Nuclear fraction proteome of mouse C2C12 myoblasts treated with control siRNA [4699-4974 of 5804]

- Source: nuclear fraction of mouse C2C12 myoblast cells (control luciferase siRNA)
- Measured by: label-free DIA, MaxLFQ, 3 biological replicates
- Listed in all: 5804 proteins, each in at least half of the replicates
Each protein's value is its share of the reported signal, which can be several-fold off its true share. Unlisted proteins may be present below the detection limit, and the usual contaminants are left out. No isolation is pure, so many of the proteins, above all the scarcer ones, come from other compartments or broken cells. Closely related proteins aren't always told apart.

- Camsap2 (Calmodulin-regulated spectrin-associated protein 2) — 11 ppm
- Timm13 (Mitochondrial import inner membrane translocase subunit Tim13) — 11 ppm
- Nr2f2 (COUP transcription factor 2) — 11 ppm
- Rab3gap2 (Rab3 GTPase-activating protein non-catalytic subunit) — 11 ppm
- Vamp4 (Vesicle-associated membrane protein 4) — 11 ppm
- Man1b1 (Endoplasmic reticulum mannosyl-oligosaccharide 1,2-alpha-mannosidase) — 11 ppm
- Mfsd1 (Lysosomal dipeptide transporter MFSD1) — 11 ppm
- Rarg (Retinoic acid receptor gamma) — 11 ppm
- Kif18a (Kinesin-like protein KIF18A) — 11 ppm
- Naga (Alpha-N-acetylgalactosaminidase) — 11 ppm, seen in 2 of 3
- Egfr (Epidermal growth factor receptor) — 11 ppm, seen in 2 of 3
- Sirt1 (NAD-dependent protein deacetylase sirtuin-1) — 11 ppm
- Ifrd1 (Interferon-related developmental regulator 1) — 11 ppm
- Prkd3 (Serine/threonine-protein kinase D3) — 11 ppm
- Fbrs (Probable fibrosin-1) — 11 ppm
- Cnot4 (CCR4-NOT transcription complex subunit 4) — 11 ppm
- Pla2g4a (Cytosolic phospholipase A2) — 11 ppm
- Pxylp1 (2-phosphoxylose phosphatase 1) — 11 ppm
- Dpm1 (Dolichol-phosphate mannosyltransferase subunit 1) — 11 ppm
- Ltv1 (Protein LTV1 homolog) — 11 ppm
- Dync2h1 (Cytoplasmic dynein 2 heavy chain 1) — 11 ppm
- Sestd1 (SEC14 domain and spectrin repeat-containing protein 1) — 11 ppm
- Calcoco1 (Calcium-binding and coiled-coil domain-containing protein 1) — 11 ppm
- Top3a (DNA topoisomerase 3-alpha) — 11 ppm
- Phf8 (Histone lysine demethylase PHF8) — 11 ppm
- Tpd52l2 (Tumor protein D54) — 11 ppm
- Slc25a19 (Mitochondrial thiamine pyrophosphate carrier) — 11 ppm
- Atp6ap2 (Renin receptor) — 11 ppm
- Washc2 (WASH complex subunit 2) — 11 ppm
- Mrpl49 (Large ribosomal subunit protein mL49) — 11 ppm
- Adam9 (Disintegrin and metalloproteinase domain-containing protein 9) — 11 ppm
- Fntb (Protein farnesyltransferase subunit beta) — 11 ppm, seen in 2 of 3
- Tk1 (Thymidine kinase, cytosolic) — 11 ppm
- Wdr45b (WD repeat domain phosphoinositide-interacting protein 3) — 11 ppm
- Aldh1l2 (Mitochondrial 10-formyltetrahydrofolate dehydrogenase) — 11 ppm
- Cyp4f16 (Cytochrome P450 CYP4F16) — 11 ppm, seen in 2 of 3
- Mllt10 (Protein AF-10) — 11 ppm
- Zkscan8 (Zinc finger with KRAB and SCAN domains 8) — 11 ppm
- Zik1 (Zinc finger protein interacting with ribonucleoprotein K) — 11 ppm
- Gas2 (Growth arrest-specific protein 2) — 11 ppm
- Mccc2 (Methylcrotonoyl-CoA carboxylase beta chain, mitochondrial) — 11 ppm
- Slain2 (SLAIN motif-containing protein 2) — 11 ppm
- Guk1 (Guanylate kinase) — 11 ppm, seen in 2 of 3
- Nrbp1 (Nuclear receptor-binding protein) — 11 ppm
- Mier3 (Mesoderm induction early response protein 3) — 11 ppm
- Tbc1d23 (TBC1 domain family member 23) — 11 ppm
- Rfxap (Regulatory factor X-associated protein) — 11 ppm
- Dennd4c (DENN domain-containing protein 4C) — 11 ppm
- Pofut1 (GDP-fucose protein O-fucosyltransferase 1) — 11 ppm
- Nceh1 (Neutral cholesterol ester hydrolase 1) — 11 ppm
- Heatr5a (HEAT repeat-containing protein 5A) — 11 ppm
- Usp24 (Ubiquitin carboxyl-terminal hydrolase 24) — 11 ppm
- Pbdc1 (Protein PBDC1) — 11 ppm
- Rbl1 (Retinoblastoma-like protein 1) — 11 ppm
- Ldah (Lipid droplet-associated hydrolase) — 11 ppm, seen in 2 of 3
- Deptor (DEP domain-containing mTOR-interacting protein) — 11 ppm
- Dok1 (Docking protein 1) — 11 ppm
- Zfp715 (Zinc finger protein 715) — 11 ppm
- Cops7b (COP9 signalosome complex subunit 7b) — 11 ppm
- Ift74 (Intraflagellar transport protein 74 homolog) — 11 ppm
- Zc3h4 (Zinc finger CCCH domain-containing protein 4) — 11 ppm
- Naa30 (N-alpha-acetyltransferase 30) — 11 ppm
- Trak1 (Trafficking kinesin-binding protein 1) — 11 ppm
- Pcca (Propionyl-CoA carboxylase alpha chain, mitochondrial) — 11 ppm
- Ptprf (Receptor-type tyrosine-protein phosphatase F) — 11 ppm
- Thbs2 (Thrombospondin-2) — 11 ppm
- Slc43a2 (Large neutral amino acids transporter small subunit 4) — 11 ppm
- Trim46 (Tripartite motif-containing protein 46) — 11 ppm
- Relch (RAB11-binding protein RELCH) — 11 ppm
- Ube2q1 (Ubiquitin-conjugating enzyme E2 Q1) — 11 ppm
- Cbr3 (Carbonyl reductase [NADPH] 3) — 11 ppm
- Wdr91 (WD repeat-containing protein 91) — 11 ppm, seen in 2 of 3
- Chordc1 (Cysteine and histidine-rich domain-containing protein 1) — 11 ppm
- Agap3 (Arf-GAP with GTPase, ANK repeat and PH domain-containing protein 3) — 11 ppm, seen in 2 of 3
- Ppif (Peptidyl-prolyl cis-trans isomerase F, mitochondrial) — 11 ppm, seen in 2 of 3
- Tnk2 (Activated CDC42 kinase 1) — 11 ppm
- Rhod (Rho-related GTP-binding protein RhoD) — 11 ppm
- Mtcl1 (Microtubule cross-linking factor 1) — 11 ppm
- Pdcd4 (Programmed cell death protein 4) — 11 ppm
- Nedd1 (Protein NEDD1) — 11 ppm
- Qrich1 (Transcriptional regulator QRICH1) — 11 ppm
- Mrc2 (C-type mannose receptor 2) — 11 ppm
- Map2k4 (Dual specificity mitogen-activated protein kinase kinase 4) — 11 ppm
- Det1 (DET1 homolog) — 11 ppm
- Mms19 (MMS19 nucleotide excision repair protein homolog) — 11 ppm
- Ubxn6 (UBX domain-containing protein 6) — 11 ppm
- Trim35 (E3 ubiquitin-protein ligase TRIM35) — 11 ppm
- Pus10 (tRNA pseudouridine synthase Pus10) — 11 ppm
- Plekhh3 (Pleckstrin homology domain-containing family H member 3) — 11 ppm
- Pdpn (Podoplanin) — 11 ppm, seen in 2 of 3
- Stam (Signal transducing adapter molecule 1) — 11 ppm
- Spryd3 (SPRY domain-containing 3) — 11 ppm
- Alg6 (Dolichyl pyrophosphate Man9GlcNAc2 alpha-1,3-glucosyltransferase) — 11 ppm
- Snf8 (Vacuolar-sorting protein SNF8) — 11 ppm
- Pdf (Peptide deformylase, mitochondrial) — 11 ppm
- Tor4a (Torsin-4A) — 11 ppm
- Dhx57 (Putative ATP-dependent RNA helicase DHX57) — 11 ppm
- Cops8 (COP9 signalosome complex subunit 8) — 10 ppm
- Necap1 (Adaptin ear-binding coat-associated protein 1) — 10 ppm
- Fam177a1 (Protein FAM177A1) — 10 ppm
- Ccdc88a (Girdin) — 10 ppm
- Gpr180 (Integral membrane protein GPR180) — 10 ppm
- Atp5mk (ATP synthase F(0) complex subunit k, mitochondrial) — 10 ppm, seen in 2 of 3
- Hpf1 (Histone PARylation factor 1) — 10 ppm
- Lrrc8e (Volume-regulated anion channel subunit LRRC8E) — 10 ppm
- Nop10 (H/ACA ribonucleoprotein complex subunit 3) — 10 ppm, seen in 2 of 3
- Per2 (Period circadian protein homolog 2) — 10 ppm
- Clcn3 (H(+)/Cl(-) exchange transporter 3) — 10 ppm, seen in 2 of 3
- Psrc1 (Proline/serine-rich coiled-coil protein 1) — 10 ppm
- Thumpd3 (tRNA (guanine(6)-N(2))-methyltransferase THUMP3) — 10 ppm, seen in 2 of 3
- Arhgap5 (Rho GTPase-activating protein 5) — 10 ppm
- Atg7 (Ubiquitin-like modifier-activating enzyme ATG7) — 10 ppm, seen in 2 of 3
- Bnip3 (BCL2/adenovirus E1B 19 kDa protein-interacting protein 3) — 10 ppm
- Lrp4 (Low-density lipoprotein receptor-related protein 4) — 10 ppm, seen in 2 of 3
- Synj1 (Synaptojanin-1) — 10 ppm
- Pomt2 (Protein O-mannosyl-transferase 2) — 10 ppm
- Golm1 (Golgi membrane protein 1) — 10 ppm
- Nfs1 (Cysteine desulfurase) — 10 ppm
- Tpbg (Trophoblast glycoprotein) — 10 ppm
- Cnnm2 (Metal transporter CNNM2) — 10 ppm
- Cdk5 (Cyclin-dependent kinase 5) — 10 ppm
- Vkorc1l1 (Vitamin K epoxide reductase complex subunit 1-like protein 1) — 10 ppm
- Exoc8 (Exocyst complex component 8) — 10 ppm
- Mpi (Mannose-6-phosphate isomerase) — 10 ppm
- Supt3 (SPT3, SAGA and STAGA complex component) — 10 ppm
- Gabarapl2 (Gamma-aminobutyric acid receptor-associated protein-like 2) — 10 ppm
- Pias2 (E3 SUMO-protein ligase PIAS2) — 10 ppm
- Scamp4 (Secretory carrier-associated membrane protein 4) — 10 ppm
- Sec24a (Protein transport protein Sec24A) — 10 ppm
- Ripor1 (Rho family-interacting cell polarization regulator 1) — 10 ppm
- Hibadh (3-hydroxyisobutyrate dehydrogenase, mitochondrial) — 10 ppm, seen in 2 of 3
- Gsdmd (Gasdermin-D) — 10 ppm, seen in 2 of 3
- Arhgef10l (Rho guanine nucleotide exchange factor 10-like protein) — 10 ppm
- Stambp (STAM-binding protein) — 10 ppm
- Mapre2 (Microtubule-associated protein RP/EB family member 2) — 10 ppm
- Nme7 (Nucleoside diphosphate kinase homolog 7) — 10 ppm
- Snx7 (Sorting nexin-7) — 10 ppm
- Cnp (2',3'-cyclic-nucleotide 3'-phosphodiesterase) — 10 ppm
- Micall2 (MICAL-like protein 2) — 10 ppm
- Vcpip1 (Deubiquitinating protein VCPIP1) — 10 ppm
- Cpox (Oxygen-dependent coproporphyrinogen-III oxidase, mitochondrial) — 10 ppm
- Vamp3 (Vesicle-associated membrane protein 3) — 10 ppm
- Mtmr2 (Phosphatidylinositol-3,5-bisphosphate 3-phosphatase MTMR2) — 10 ppm
- Zfp777 (Zinc finger protein 777) — 10 ppm, seen in 2 of 3
- Mef2d (Myocyte-specific enhancer factor 2D) — 10 ppm
- Csnk1g2 (Casein kinase I isoform gamma-2) — 10 ppm
- Rpap2 (Putative RNA polymerase II subunit B1 CTD phosphatase Rpap2) — 10 ppm
- Ect2 (Protein ECT2) — 10 ppm
- Ubr7 (Putative E3 ubiquitin-protein ligase UBR7) — 10 ppm
- Gemin6 (Gem-associated protein 6) — 10 ppm
- Vps53 (Vacuolar protein sorting-associated protein 53 homolog) — 10 ppm
- Ndc80 (Kinetochore protein NDC80 homolog) — 10 ppm
- Eya4 (Protein phosphatase EYA4) — 10 ppm
- Ngrn (Neugrin) — 10 ppm, seen in 2 of 3
- Spry2 (Protein sprouty homolog 2) — 10 ppm
- Ccdc34 (Coiled-coil domain-containing protein 34) — 10 ppm, seen in 2 of 3
- Xrcc4 (DNA repair protein XRCC4) — 10 ppm
- Prmt3 (Protein arginine N-methyltransferase 3) — 10 ppm
- Atrip (ATR-interacting protein) — 10 ppm
- Hmgcl (Hydroxymethylglutaryl-CoA lyase, mitochondrial) — 10 ppm
- Loxl3 (Lysyl oxidase homolog 3) — 10 ppm
- Mrps16 (Small ribosomal subunit protein bS16m) — 10 ppm
- Poglut2 (Protein O-glucosyltransferase 2) — 10 ppm
- Pwwp2b (PWWP domain-containing protein 2B) — 10 ppm
- Frmd8 (FERM domain-containing protein 8) — 10 ppm
- Ripk1 (Receptor-interacting serine/threonine-protein kinase 1) — 10 ppm
- Tcf25 (Ribosome quality control complex subunit TCF25) — 10 ppm
- Gcdh (Glutaryl-CoA dehydrogenase, mitochondrial) — 10 ppm
- Ankhd1 (Ankyrin repeat and KH domain-containing 1) — 10 ppm
- Mcc (Mutated in colorectal cancers) — 10 ppm
- Dip2a (Disco-interacting protein 2 homolog A) — 10 ppm
- Smpd2 (Sphingomyelin phosphodiesterase 2) — 10 ppm
- Znf629 (Zinc finger protein 629) — 10 ppm
- Snx33 (Sorting nexin-33) — 9.9 ppm
- Frmd6 (FERM domain-containing protein 6) — 9.9 ppm
- Cbr4 (3-oxoacyl-[acyl-carrier-protein] reductase) — 9.9 ppm
- Xpo4 (Exportin-4) — 9.9 ppm
- Mrm3 (rRNA methyltransferase 3, mitochondrial) — 9.9 ppm, seen in 2 of 3
- Aspscr1 (Tether containing UBX domain for GLUT4) — 9.9 ppm, seen in 2 of 3
- Camk1 (Calcium/calmodulin-dependent protein kinase type 1) — 9.9 ppm
- Trim2 (Tripartite motif-containing protein 2) — 9.9 ppm
- Camsap1 (Calmodulin-regulated spectrin-associated protein 1) — 9.9 ppm
- Vangl1 (Vang-like protein 1) — 9.9 ppm
- Necap2 (Adaptin ear-binding coat-associated protein 2) — 9.9 ppm, seen in 2 of 3
- Tagln (Transgelin) — 9.9 ppm, seen in 2 of 3
- Ppat (Amidophosphoribosyltransferase) — 9.9 ppm
- Ccnl2 (Cyclin-L2) — 9.9 ppm, seen in 2 of 3
- Fam114a2 (Protein FAM114A2) — 9.9 ppm
- Crot (Peroxisomal carnitine O-octanoyltransferase) — 9.9 ppm
- Polr1h (DNA-directed RNA polymerase I subunit RPA12) — 9.9 ppm
- Jph1 (Junctophilin-1) — 9.9 ppm, seen in 2 of 3
- Dtymk (Thymidylate kinase) — 9.9 ppm, seen in 2 of 3
- Tapbpl (Tapasin-related protein) — 9.8 ppm, seen in 2 of 3
- Pwwp3b (PWWP domain-containing DNA repair factor 3B) — 9.8 ppm
- Ifi204 (Interferon-activable protein 204) — 9.8 ppm, seen in 2 of 3
- Kdm4c (Lysine-specific demethylase 4C) — 9.8 ppm
- Gnpat (Dihydroxyacetone phosphate acyltransferase) — 9.8 ppm, seen in 2 of 3
- Mtss1 (Protein MTSS 1) — 9.8 ppm
- Fnip1 (Folliculin-interacting protein 1) — 9.8 ppm
- Wdr13 (WD repeat-containing protein 13) — 9.8 ppm
- Ptcd1 (Pentatricopeptide repeat-containing protein 1, mitochondrial) — 9.8 ppm
- Fam120b (Constitutive coactivator of peroxisome proliferator-activated receptor gamma) — 9.8 ppm
- Focad (Focadhesin) — 9.8 ppm
- Eef1e1 (Eukaryotic translation elongation factor 1 epsilon-1) — 9.7 ppm
- Kctd5 (BTB/POZ domain-containing protein KCTD5) — 9.7 ppm
- Polr2i (DNA-directed RNA polymerase II subunit RPB9) — 9.7 ppm
- Mrps33 (Small ribosomal subunit protein mS33) — 9.7 ppm, seen in 2 of 3
- Zmym1 (Zinc finger, MYM domain-containing 1) — 9.7 ppm
- Zbtb9 (Zinc finger and BTB domain-containing protein 9) — 9.7 ppm
- Ascc1 (Activating signal cointegrator 1 complex subunit 1) — 9.7 ppm
- Cert1 (Ceramide transfer protein) — 9.7 ppm
- Ssh2 (Protein phosphatase Slingshot homolog 2) — 9.7 ppm
- Hirip3 (HIRA-interacting protein 3) — 9.7 ppm
- Tbc1d10b (TBC1 domain family member 10B) — 9.7 ppm, seen in 2 of 3
- Sec14l2 (SEC14-like protein 2) — 9.7 ppm
- Trio (Triple functional domain protein) — 9.7 ppm
- Ldlr (Low-density lipoprotein receptor) — 9.7 ppm
- Acsf2 (Medium-chain acyl-CoA ligase ACSF2, mitochondrial) — 9.7 ppm
- Asf1b (Histone chaperone ASF1B) — 9.6 ppm
- Cd151 (CD151 antigen) — 9.6 ppm
- Itfg1 (T-cell immunomodulatory protein) — 9.6 ppm
- Tspan9 (Tetraspanin-9) — 9.6 ppm
- Yipf4 (Protein YIPF4) — 9.6 ppm, seen in 2 of 3
- Appl2 (DCC-interacting protein 13-beta) — 9.6 ppm, seen in 2 of 3
- Fam91a1 (Protein FAM91A1) — 9.6 ppm
- Ptma (Prothymosin alpha) — 9.6 ppm, seen in 2 of 3
- Mtnd5 (NADH-ubiquinone oxidoreductase chain 5) — 9.6 ppm
- Gins3 (DNA replication complex GINS protein PSF3) — 9.6 ppm
- Tbk1 (Serine/threonine-protein kinase TBK1) — 9.6 ppm
- Nfx1 (Transcriptional repressor NF-X1) — 9.6 ppm, seen in 2 of 3
- Pik3r1 (Phosphatidylinositol 3-kinase regulatory subunit alpha) — 9.6 ppm
- Tbc1d5 (TBC1 domain family member 5) — 9.6 ppm
- Bmi1 (Polycomb complex protein BMI-1) — 9.6 ppm
- Hibch (3-hydroxyisobutyryl-CoA hydrolase, mitochondrial) — 9.6 ppm
- Eaf1 (ELL-associated factor 1) — 9.6 ppm
- Rnaseh2b (Ribonuclease H2 subunit B) — 9.6 ppm
- Tent2 (Poly(A) RNA polymerase GLD2) — 9.6 ppm
- Skic3 (Superkiller complex protein 3) — 9.5 ppm
- Psmd10 (26S proteasome non-ATPase regulatory subunit 10) — 9.5 ppm
- Kdm4a (Lysine-specific demethylase 4A) — 9.5 ppm
- Ate1 (Arginyl-tRNA--protein transferase 1) — 9.5 ppm
- Zkscan1 (Zinc finger protein with KRAB and SCAN domains 1) — 9.5 ppm
- Uck1 (Uridine-cytidine kinase 1) — 9.5 ppm, seen in 2 of 3
- Tmod1 (Tropomodulin-1) — 9.5 ppm
- Pip4k2b (Phosphatidylinositol 5-phosphate 4-kinase type-2 beta) — 9.5 ppm
- Hjurp (Holliday junction recognition protein) — 9.5 ppm
- Fam76a (Protein FAM76A) — 9.5 ppm
- Mapk9 (Mitogen-activated protein kinase 9) — 9.5 ppm, seen in 2 of 3
- Mettl15 (12S rRNA N(4)-cytidine methyltransferase METTL15) — 9.5 ppm
- Ngly1 (Peptide-N(4)-(N-acetyl-beta-glucosaminyl)asparagine amidase) — 9.4 ppm, seen in 2 of 3
- Nmt2 (Glycylpeptide N-tetradecanoyltransferase 2) — 9.4 ppm
- Ocrl (Inositol polyphosphate 5-phosphatase OCRL) — 9.4 ppm
- Vps26c (Vacuolar protein sorting-associated protein 26C) — 9.4 ppm
- Vangl2 (Vang-like protein 2) — 9.4 ppm
- Vmp1 (Vacuole membrane protein 1) — 9.4 ppm
- Cdh15 (Cadherin-15) — 9.4 ppm
- Gstz1 (Maleylacetoacetate isomerase) — 9.4 ppm
- Mfn1 (Mitofusin-1) — 9.4 ppm
- Ttc14 (Tetratricopeptide repeat protein 14) — 9.4 ppm
- Cadm1 (Cell adhesion molecule 1) — 9.4 ppm
- Tfap4 (Activator protein 4) — 9.4 ppm
- Trpc4ap (Short transient receptor potential channel 4-associated protein) — 9.4 ppm
- Mtmr4 (Phosphatidylinositol-3,5-bisphosphate 3-phosphatase MTMR4) — 9.4 ppm
- Dmd (Dystrophin) — 9.4 ppm
- Cdk16 (Cyclin-dependent kinase 16) — 9.4 ppm
- Nr3c1 (Glucocorticoid receptor) — 9.3 ppm
- Ndufaf6 (NADH dehydrogenase (ubiquinone) complex I, assembly factor 6) — 9.3 ppm
- Znfx1 (NFX1-type zinc finger-containing protein 1) — 9.3 ppm
- Tp53bp2 (Apoptosis-stimulating of p53 protein 2) — 9.3 ppm
- Cand2 (Cullin-associated NEDD8-dissociated protein 2) — 9.3 ppm
- Yipf3 (Protein YIPF3) — 9.3 ppm
- Znf280c (Zinc finger protein 280C) — 9.3 ppm
- Herc1 (HECT and RLD domain-containing E3 ubiquitin protein ligase family member 1) — 9.3 ppm, seen in 2 of 3
- Lrrc8c (Volume-regulated anion channel subunit LRRC8C) — 9.3 ppm
- Map4k5 (Mitogen-activated protein kinase kinase kinase kinase 5) — 9.3 ppm
- Styxl2 (Serine/threonine/tyrosine-interacting-like protein 2) — 9.3 ppm, seen in 2 of 3